Sulforaphane

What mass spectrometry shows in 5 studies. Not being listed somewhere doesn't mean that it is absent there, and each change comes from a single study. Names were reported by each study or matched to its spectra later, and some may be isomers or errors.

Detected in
whole plant (Arabidopsis thaliana) [2 studies]
cabbage head (Brassica oleracea) [1 study]
broccoli floret (Brassica oleracea) [1 study]
bulb middle part (Brassica oleracea) [1 study]
bulb peel (Brassica oleracea) [1 study]
leaf lamina (Brassica oleracea) [1 study]
leaf midvein (Brassica oleracea) [1 study]
leaf stalk (Brassica oleracea) [1 study]
root (Brassica oleracea) [1 study]
stem (Brassica oleracea) [1 study]
small intestine lumen (microbial community with Homo sapiens) [1 study]
stool (microbial community with Homo sapiens) [1 study]

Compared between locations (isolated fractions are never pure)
bulb middle part vs bulb core [kohlrabi (Brassica oleracea var. gongylodes) plants grown in a phytochamber]: 110-fold higher (n=10)
bulb peel vs bulb core [kohlrabi (Brassica oleracea var. gongylodes) plants grown in a phytochamber]: 480-fold higher (n=10)
root vs stem [kohlrabi (Brassica oleracea var. gongylodes) plants grown in a phytochamber]: 2.5-fold lower (n=10)